Heat shock protein 70A (HSP70A), Chlamydomonas reinhardtii

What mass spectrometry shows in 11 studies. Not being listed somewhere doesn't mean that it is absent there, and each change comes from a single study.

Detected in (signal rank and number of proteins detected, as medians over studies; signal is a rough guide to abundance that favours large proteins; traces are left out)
* cultured cells: #74 of 1600 (8 studies, middle half 51 to 99)

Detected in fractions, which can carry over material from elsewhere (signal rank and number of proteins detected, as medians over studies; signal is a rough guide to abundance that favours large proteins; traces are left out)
* cultured cells, culture medium: #57 of 690 (1 study)
* cultured cells, extracellular vesicles: #120 of 1400 (1 study)
* flagella, membrane and matrix: #100 of 560 (1 study)
* cilia: #130 of 940 (1 study)